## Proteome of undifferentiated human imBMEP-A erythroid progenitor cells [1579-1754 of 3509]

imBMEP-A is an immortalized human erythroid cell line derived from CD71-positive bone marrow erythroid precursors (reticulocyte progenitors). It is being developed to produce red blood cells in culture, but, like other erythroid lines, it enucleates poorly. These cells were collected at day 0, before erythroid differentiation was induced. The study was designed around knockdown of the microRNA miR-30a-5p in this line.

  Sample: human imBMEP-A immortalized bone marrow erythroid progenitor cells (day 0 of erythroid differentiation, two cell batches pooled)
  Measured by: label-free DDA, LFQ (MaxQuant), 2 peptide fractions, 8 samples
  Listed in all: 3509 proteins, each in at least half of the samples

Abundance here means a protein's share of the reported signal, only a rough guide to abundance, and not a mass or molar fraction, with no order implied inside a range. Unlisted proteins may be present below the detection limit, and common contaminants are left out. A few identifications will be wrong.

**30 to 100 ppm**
Gene	Protein name
ABCF2	ATP-binding cassette sub-family F member 2
ABHD11	sn-1-specific diacylglycerol lipase ABHD11
ACADSB	Short/branched chain specific acyl-CoA dehydrogenase, mitochondrial
ACSL3	Fatty acid CoA ligase Acsl3
ACYP1	Acylphosphatase-1
AGK	Acylglycerol kinase, mitochondrial
AK6	Adenylate kinase isoenzyme 6
AKAP8	A-kinase anchor protein 8
ALDH4A1	Delta-1-pyrroline-5-carboxylate dehydrogenase, mitochondrial
AMDHD2	N-acetylglucosamine-6-phosphate deacetylase
ANXA4	Annexin A4
AP1B1	AP-1 complex subunit beta-1
AP1G1	AP-1 complex subunit gamma-1
APIP	Methylthioribulose-1-phosphate dehydratase
ARGLU1	Arginine and glutamate-rich protein 1
ARL2	ADP-ribosylation factor-like protein 2
ARMC1	Armadillo repeat-containing protein 1
ARPC3	Actin-related protein 2/3 complex subunit 3
ASH2L	Set1/Ash2 histone methyltransferase complex subunit ASH2
ATG3	Ubiquitin-like-conjugating enzyme ATG3
ATP6V1E1	V-type proton ATPase subunit E 1
BAZ1B	Tyrosine-protein kinase BAZ1B
CALCOCO2	Calcium-binding and coiled-coil domain-containing protein 2
CAPN1	Calpain-1 catalytic subunit
CARS1	Cysteine--tRNA ligase, cytoplasmic
CASP3	Caspase-3
CDK2AP1/CDK2AP2	Cyclin-dependent kinase 2-associated protein 1
CDK9	Cyclin-dependent kinase 9
CHCHD10	Coiled-coil-helix-coiled-coil-helix domain-containing protein 10, mitochondrial
CHD4	Chromodomain-helicase-DNA-binding protein 4
CHRAC1	Chromatin accessibility complex protein 1
CISD2	CDGSH iron-sulfur domain-containing protein 2
CLIC4	Chloride intracellular channel protein 4
CLPX	ATP-dependent clpX-like chaperone, mitochondrial
CMTR1	Cap-specific mRNA (nucleoside-2'-O-)-methyltransferase 1
CNN3	Calponin-3
CNP	2',3'-cyclic-nucleotide 3'-phosphodiesterase
COPS7B	COP9 signalosome complex subunit 7b
CPSF1	Cleavage and polyadenylation specificity factor subunit 1
CPSF2	Cleavage and polyadenylation specificity factor subunit 2
CTNND1	Catenin delta-1
CTSD	Cathepsin D
DCPS	m7GpppX diphosphatase
DCUN1D5	DCN1-like protein 5
DDX24	ATP-dependent RNA helicase DDX24
DHPS	Deoxyhypusine synthase
DPCD	Protein DPCD
EFL1	Elongation factor-like GTPase 1
EIF2B4	Translation initiation factor eIF2B subunit delta
EIF4G2	Eukaryotic translation initiation factor 4 gamma 2
ELOB	Elongin-B
ELOC	Elongin-C
ELP3	Elongator complex protein 3
EPB42	Protein 4.2
FAM210B	Protein FAM210B, mitochondrial
GAPVD1	GTPase-activating protein and VPS9 domain-containing protein 1
GBF1	Golgi-specific brefeldin A-resistance guanine nucleotide exchange factor 1
GEMIN4	Gem-associated protein 4
GMPPA	Mannose-1-phosphate guanylyltransferase regulatory subunit alpha
GNL2	Nucleolar GTP-binding protein 2
GPATCH4	G patch domain-containing protein 4
HDLBP	Vigilin
HSD17B8	(3R)-3-hydroxyacyl-CoA dehydrogenase
HTATSF1	17S U2 SnRNP complex component HTATSF1
IMP4	U3 small nucleolar ribonucleoprotein protein IMP4
ISCU	Iron-sulfur cluster assembly enzyme ISCU
ISY1	Pre-mRNA-splicing factor ISY1 homolog
KDM1A	Lysine-specific histone demethylase 1A
LAS1L	Ribosomal biogenesis protein LAS1L
LEO1	RNA polymerase-associated protein LEO1
LMAN1	Protein ERGIC-53
LRBA	Lipopolysaccharide-responsive and beige-like anchor protein
LRRC40	Leucine-rich repeat-containing protein 40
LTV1	Protein LTV1 homolog
LXN	Latexin
MANF	Mesencephalic astrocyte-derived neurotrophic factor
MAPK14	Mitogen-activated protein kinase 14
MCAT	Malonyl-CoA-acyl carrier protein transacylase, mitochondrial
MDN1	Midasin
MGME1	Mitochondrial genome maintenance exonuclease 1
MICALL2	MICAL-like protein 2
MMTAG2	Multiple myeloma tumor-associated protein 2
MRI1	Methylthioribose-1-phosphate isomerase
MRPL18	Large ribosomal subunit protein uL18m
MRPL38	Large ribosomal subunit protein mL38
MRPL43	Large ribosomal subunit protein mL43
MRPL45	Large ribosomal subunit protein mL45
MRPL49	Large ribosomal subunit protein mL49
MRPS26	Small ribosomal subunit protein mS26
NAF1	H/ACA ribonucleoprotein complex non-core subunit NAF1
NAPRT	Nicotinate phosphoribosyltransferase
NASP	Nuclear autoantigenic sperm protein
NCBP2	Nuclear cap-binding protein subunit 2
NCOR1	Nuclear receptor corepressor 1
NCSTN	Nicastrin
NGLY1	Peptide-N(4)-(N-acetyl-beta-glucosaminyl)asparagine amidase
NKRF	NF-kappa-B-repressing factor
NOP14	Nucleolar protein 14
NRAS/HRAS/KRAS	GTPase NRas
NUDCD3	NudC domain-containing protein 3
NUFIP2	FMR1-interacting protein NUFIP2
NUP107	Nuclear pore complex protein Nup107
NUP205	Nuclear pore complex protein Nup205
NUP214	Nuclear pore complex protein Nup214
OSGEP	tRNA N6-adenosine threonylcarbamoyltransferase
OTUD6B	Deubiquitinase OTUD6B
PAAF1	Proteasomal ATPase-associated factor 1
PAF1	RNA polymerase II-associated factor 1 homolog
PAIP1	Polyadenylate-binding protein-interacting protein 1
PBK	Lymphokine-activated killer T-cell-originated protein kinase
PIP4K2A	Phosphatidylinositol 5-phosphate 4-kinase type-2 alpha
PITPNA	Phosphatidylinositol transfer protein alpha isoform
POLDIP2	Polymerase delta-interacting protein 2
POLDIP3	Polymerase delta-interacting protein 3
PPIL4	Peptidyl-prolyl cis-trans isomerase-like 4
PPM1G	Protein phosphatase 1G
PPP4C	Serine/threonine-protein phosphatase 4 catalytic subunit
PRPSAP1	Phosphoribosyl pyrophosphate synthase-associated protein 1
PSMG3	Proteasome assembly chaperone 3
PTCD3	Small ribosomal subunit protein mS39
PUM3	Pumilio homolog 3
PWP2	Periodic tryptophan protein 2 homolog
QTRT1	Queuine tRNA-ribosyltransferase catalytic subunit 1
RAB6A	Ras-related protein Rab-6A
RDH13	Retinol dehydrogenase 13
RHAG	Ammonium transporter Rh type A
RHEB	GTP-binding protein Rheb
RSRC2	Arginine/serine-rich coiled-coil protein 2
S100A4	Protein S100-A4
SACM1L	Phosphatidylinositol-3-phosphatase SAC1
SCO2	Protein SCO2 homolog, mitochondrial
SCP2	Sterol carrier protein 2
SDHD	Succinate dehydrogenase [ubiquinone] cytochrome b small subunit, mitochondrial
SEC61B	Protein transport protein Sec61 subunit beta
SEH1L	Nucleoporin SEH1
SELENBP1	Methanethiol oxidase
SEPTIN9	Septin-9
SIGMAR1	Sigma non-opioid intracellular receptor 1
SIRT5	NAD-dependent protein deacylase sirtuin-5, mitochondrial
SLC25A20	Mitochondrial carnitine/acylcarnitine carrier protein
SLC25A22	Mitochondrial glutamate carrier 1
SLC30A1	Proton-coupled zinc antiporter SLC30A1
SLIT1	Slit homolog 1 protein
SMC3	Structural maintenance of chromosomes protein 3
SMN1	Survival motor neuron protein
SNX12	Sorting nexin-12
SOD2	Superoxide dismutase [Mn], mitochondrial
SRP19	Signal recognition particle 19 kDa protein
STEAP3	Metalloreductase STEAP3
STRBP	Spermatid perinuclear RNA-binding protein
TACC3	Transforming acidic coiled-coil-containing protein 3
TATDN1	Deoxyribonuclease TATDN1
TBC1D15	TBC1 domain family member 15
TBCC	Tubulin-specific chaperone C
TMEM109	Voltage-gated monoatomic cation channel TMEM109
TOMM34	Mitochondrial import receptor subunit TOM34
TPMT	Thiopurine S-methyltransferase
TRAPPC3	Trafficking protein particle complex subunit 3
TRNT1	CCA tRNA nucleotidyltransferase 1, mitochondrial
TWF2	Twinfilin-2
TXNDC9	Thioredoxin domain-containing protein 9
UCK2	Uridine-cytidine kinase 2
UNC45A	Protein unc-45 homolog A
USO1	General vesicular transport factor p115
UTP18	U3 small nucleolar RNA-associated protein 18 homolog
UTP20	Small subunit processome component 20 homolog
VCY	Testis-specific basic protein Y 1
XPNPEP1	Xaa-Pro aminopeptidase 1
YTHDC2	3'-5' RNA helicase YTHDC2
ZC3H14	Zinc finger CCCH domain-containing protein 14
ZC3H18	Zinc finger CCCH domain-containing protein 18
ZC3HAV1L	Zinc finger CCCH-type antiviral protein 1-like
ZFP91	E3 ubiquitin-protein ligase ZFP91
ZNF326	DBIRD complex subunit ZNF326
ZNF330	Zinc finger protein 330
ZNF706	Zinc finger protein 706